== ZBTB41, Zinc finger and BTB domain-containing protein 41, Homo sapiens ==

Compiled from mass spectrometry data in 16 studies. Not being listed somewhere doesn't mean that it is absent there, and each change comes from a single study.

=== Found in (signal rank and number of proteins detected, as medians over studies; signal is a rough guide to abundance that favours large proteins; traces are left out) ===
- PANC-1 cells  #3900 of 8600 (1 study)
- U2OS cells  #4300 of 6700 (1 study)
- 22Rv1 cells  #4700 of 7300 (1 study)
- D283 Med cells  #6300 of 9600 (1 study)
- iPSC-derived dopaminergic neurons  #6100 of 8800 (1 study)

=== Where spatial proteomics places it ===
- nucleus  NCI-H1568 cells, NCI-H1975 cells, NCI-H2009 cells, NCI-H727 cells

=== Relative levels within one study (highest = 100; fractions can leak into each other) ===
- MDA-MB-453 cells 100, HCC2157 cells 74, HCC1599 cells 70, MDA-MB-468 cells 56, down to BT-549 cells 42

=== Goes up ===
- gefitinib (48 h) vs untreated, both with control siRNA [human A431 epidermoid carcinoma cells]: 1.4x (n=3)
- Torin plus CK2 inhibitor vs Torin alone [cultured human cells (FamC set)]: 1.3x (n=4)
- miR-34a vs negative control siRNA [human HEK293T cells]: 1.5x (n=5)
- abasic-modified miR-34a vs negative control siRNA [human HEK293T cells]: 1.5x (n=5)
- day 1 vs day 0 of neuronal differentiation [H9 human embryonic stem cells differentiating into induced neurons by NGN2 induction]: 1.7x (n=2)
- day 2 vs day 0 of neuronal differentiation [H9 human embryonic stem cells differentiating into induced neurons by NGN2 induction]: 1.7x (n=2)
- day 4 vs day 0 of neuronal differentiation [H9 human embryonic stem cells differentiating into induced neurons by NGN2 induction]: 4.2x (n=2)
- day 6 vs day 0 of neuronal differentiation [H9 human embryonic stem cells differentiating into induced neurons by NGN2 induction]: 7x (n=2); this study has 3 more such comparisons
- IFN-γ (48 h) vs no IFN-γ, both with PTP4A1 siRNA [human NCI-H1944 lung adenocarcinoma cells]: 1.4x (n=3)

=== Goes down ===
- hydrogen peroxide (2 h, lysed 24 h later) vs untreated [proliferative early-passage human IMR90 lung fibroblasts]: 1.8x (n=3)
- long-term estrogen-deprived (LTED) vs parental, both serum-starved and unstimulated [human MCF7 breast cancer cells]: 2.5x (n=3)
- tamoxifen-resistant (TAMR) vs parental, both serum-starved and unstimulated [human MCF7 breast cancer cells]: 2.2x (n=3)
- BCH-HSP-C01 vs DMSO vehicle, in AP4B1 knockout cells [retinoic acid-differentiated human SH-SY5Y neuroblastoma cells]: quantified only in KO DMSO (n=6)

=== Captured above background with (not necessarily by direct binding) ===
- His6-Max pull-down vs His6-GFP control pull-down [His6-tagged bait pull-downs on m-IMAC columns from human MCF-7 cell lysate]: 6.7x (n=3, technical repeats)

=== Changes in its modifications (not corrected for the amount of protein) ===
- S486 phosphorylation (Q5SVQ8): 10% serum (10 min) vs untreated [human BT-474 cells]: 4.7x lower (n=4)